## G-protein coupled receptor family C group 5 member C (GPRC5C) in Bos taurus [Q2YDG0]

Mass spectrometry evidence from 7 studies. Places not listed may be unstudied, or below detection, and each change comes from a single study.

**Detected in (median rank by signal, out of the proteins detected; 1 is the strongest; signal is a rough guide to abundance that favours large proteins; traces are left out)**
- blastocyst	#540 of 2200 (2 studies, 510 to 570)

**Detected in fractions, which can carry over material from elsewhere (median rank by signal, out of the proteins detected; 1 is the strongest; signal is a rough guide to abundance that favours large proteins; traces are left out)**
- milk, extracellular vesicles	#42 of 500 (1 study)
- seminal plasma, extracellular vesicles	#120 of 1800 (1 study)
- uterine fluid, extracellular vesicles	#310 of 1600 (2 studies, 280 to 340)

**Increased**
- pools of 4 in vivo-developed embryos from Holstein donor cows | blastocyst vs 8-12 cell stage | quantified only in blastocyst (n=4)